**intraflagellar transport protein 81 (Tb927.10.2640) in Trypanosoma brucei [Tb927.10.2640:mRNA-p1]**

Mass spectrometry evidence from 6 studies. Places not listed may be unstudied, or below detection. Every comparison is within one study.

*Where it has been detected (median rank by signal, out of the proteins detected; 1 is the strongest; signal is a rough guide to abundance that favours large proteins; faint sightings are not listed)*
* bloodstream form: no. 360 of 3900 (1 study)
* cultured cells: no. 470 of 3700 (4 studies, 190 to 1200)

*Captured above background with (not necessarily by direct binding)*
* mtTF1-myc pull-down (tetracycline-induced) vs uninduced control pull-down — anti-Myc pull-downs from digitonin-extracted mitochondria-enriched lysates of procyclic Trypanosoma brucei cells — 4.4x (n=3)